Malate dehydrogenase (ZEAMMB73_Zm00001d009640) in Zea mays

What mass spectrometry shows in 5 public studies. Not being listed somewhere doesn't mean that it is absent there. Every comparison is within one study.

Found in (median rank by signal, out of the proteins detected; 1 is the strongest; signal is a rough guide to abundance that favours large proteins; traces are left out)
* embryo — #230 of 1700 (1 study)
* callus — #340 of 1400 (1 study)
* root (Zea mays with Herbaspirillum seropedicae) — #350 of 1000 (1 study)
* leaf — #610 of 1700 (1 study)
* leaf (Zea mays with Bipolaris maydis) — #450 of 680 (1 study)

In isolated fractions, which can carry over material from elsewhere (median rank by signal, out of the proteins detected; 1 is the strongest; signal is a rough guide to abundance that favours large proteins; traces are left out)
* leaf, depleted of abundant proteins — #470 of 2100 (1 study)

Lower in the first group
* callus induced from mature embryo (one month) vs mature embryo — callus induced in culture from mature zygotic embryos of maize Tuxpeño VS-535 vs mature zygotic embryos of maize Tuxpeño VS-535 — 1.9-fold (n=3)